Pseudomonas aeruginosa PA1470 Probable short-chain dehydrogenase

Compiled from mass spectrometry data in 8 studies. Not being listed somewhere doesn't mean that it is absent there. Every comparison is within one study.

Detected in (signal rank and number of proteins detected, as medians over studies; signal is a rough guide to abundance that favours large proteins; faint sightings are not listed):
cultured cells: #1400 of 3800 (5 studies, 300 to 2800)
cultured cells (Pseudomonas aeruginosa with Pseudomonas phage phiKZ): #1300 of 2700 (1 study)
cultured cells (Pseudomonas aeruginosa with Pseudomonas phage WCHPA-P1): #2100 of 3400 (1 study)

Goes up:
oxaborole-resistant mutant 5 vs wild type, in Pseudomonas aeruginosa cultured in LB medium to early stationary phase: 2.3-fold (n=4)
oxaborole-resistant mutant 7 vs wild type, in Pseudomonas aeruginosa cultured in LB medium to early stationary phase: 2.9-fold (n=4)
oxaborole-resistant mutant 10 vs wild type, in Pseudomonas aeruginosa cultured in LB medium to early stationary phase: 3-fold (n=4)
oxaborole-resistant mutant 11 vs wild type, in Pseudomonas aeruginosa cultured in LB medium to early stationary phase: 4.4-fold (n=4)